GPR89A (Golgi pH regulator A), Homo sapiens [B7ZAQ6]

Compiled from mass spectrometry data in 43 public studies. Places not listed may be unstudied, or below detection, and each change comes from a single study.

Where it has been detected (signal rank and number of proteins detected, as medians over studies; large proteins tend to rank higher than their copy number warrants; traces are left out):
bile duct; rank 1500 of 4600 (1 study)
Burkitt lymphoma tumor; rank 1700 of 4900 (1 study)
Tig120 fibroblasts; rank 1600 of 3500 (1 study)
liver; rank 2700 of 6300 (2 studies, 1700 to 3700)
adrenal gland; rank 2200 of 3600 (1 study)
iPS cells; rank 2300 of 3800 (2 studies, 1800 to 2900)
UM-UC-3 cells; rank 2800 of 5200 (1 study)
differentiated neurons; rank 2200 of 3200 (1 study)
craniopharyngioma; rank 2400 of 3600 (1 study)
skin; rank 2500 of 3700 (1 study)
HCCLM3 cells; rank 3200 of 5800 (1 study)
kidney; rank 3300 of 6400 (1 study)
CD4+CCR6+ T cells; rank 3000 of 5000 (1 study)
monocyte-derived macrophages; rank 3400 of 6300 (2 studies, 2800 to 4000)
A549 cells; rank 3900 of 8000 (2 studies, 3700 to 4100)
Huh7 cells (Homo sapiens with SARS coronavirus); rank 3600 of 6500 (1 study)
BE(2)-C cells; rank 3800 of 7400 (1 study)
AMO-1 cells; rank 3300 of 5300 (1 study)
tumor pericytes; rank 3400 of 5600 (1 study)
MDA-MB-231 cells; rank 4500 of 9400 (3 studies, 2500 to 4700)
RKO cells; rank 4000 of 7300 (1 study)
MM.1S cells; rank 3500 of 5400 (1 study)
cervical squamous cell carcinoma cells; rank 3800 of 6300 (1 study)
neural progenitor cells; rank 3900 of 5700 (1 study)
Huh7 cells (Homo sapiens with MERS coronavirus); rank 4300 of 6900 (1 study)
NB1 cells; rank 4200 of 6700 (1 study)
Huh7 cells; rank 4400 of 6900 (1 study)
THP-1 macrophages; rank 4500 of 7100 (1 study)
THP-1 macrophages (Homo sapiens with Vaccinia virus); rank 4500 of 7200 (1 study)
fibroblasts (Homo sapiens with human cytomegalovirus); rank 4400 of 6600 (1 study)
K562 cells; rank 4500 of 6700 (2 studies, 4300 to 4800)
PANC-1 cells; rank 5100 of 8400 (1 study)
SH-SY5Y cells; rank 4900 of 7500 (1 study)
HCT116 cells; rank 5200 of 8300 (1 study)

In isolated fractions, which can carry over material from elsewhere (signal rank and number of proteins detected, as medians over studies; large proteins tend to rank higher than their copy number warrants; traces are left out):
AMO-1 cells, cell surface; rank 720 of 3400 (1 study)

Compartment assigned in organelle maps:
endoplasmic reticulum membrane (UniProt gives Golgi); HEK293 cells
endoplasmic reticulum (UniProt gives Golgi); iNeurons

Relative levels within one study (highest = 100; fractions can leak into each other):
fractions of HEK293T cells: REEP5-positive ER membrane vesicles 100, whole 42, microsomes 42
fractions of HEK293T cells: SEC61b-positive ER membrane vesicles 100, microsomes 23, whole 10
fractions of MDA-MB-231 cells: motile vesicles 100, large extracellular vesicles 70, blebbisomes 50, small extracellular vesicles 14

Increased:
human Ff-I01 iPSCs differentiated into hepatocyte-like cells in 2D culture | day 4 of differentiation vs day 0 iPSCs | 2-fold (n=2)
human Ff-I01 iPSCs differentiated into hepatocyte-like cells in 2D culture | day 7 of differentiation vs day 0 iPSCs | 2.4-fold (n=3)
human Ff-I01 iPSCs differentiated into hepatocyte-like cells in 2D culture | day 9 of differentiation vs day 0 iPSCs | 2.2-fold (n=3)
human Ff-I01 iPSCs differentiated into hepatocyte-like cells in 2D culture | day 11 of differentiation vs day 0 iPSCs | 2.6-fold (n=3); this study has 3 more such comparisons
human K562 cells stably transduced with a lentiviral vector | LIN28A overexpression vs empty vector | 1.3-fold (n=3)
human KGN granulosa tumor cells | PUM2 siRNA vs non-targeting siRNA | 1.8-fold (n=3)

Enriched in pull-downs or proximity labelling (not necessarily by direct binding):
BioID proximity-labelled proteins from human T-REx HEK293 cells | Env BioID vs negative control | 10-fold (n=4)
BioID proximity-labelled proteins from human T-REx HEK293 cells | NS2B BioID vs negative control | 8.1-fold (n=4)
BioID proximity-labelled proteins from human T-REx HEK293 cells | NS4A BioID vs negative control | 27-fold (n=4)
BioID proximity-labelled proteins from human T-REx HEK293 cells | NS4B BioID vs negative control | 10-fold (n=4)

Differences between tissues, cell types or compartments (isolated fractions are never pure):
Homo sapiens CD4+ T cells | membrane/organelle fraction vs cytosol, resting cells | 5.1-fold higher (n=3)
extracellular vesicles from human MDA-MB-231 breast cancer cells | MoVes vs small EVs | 7.3-fold higher (n=3)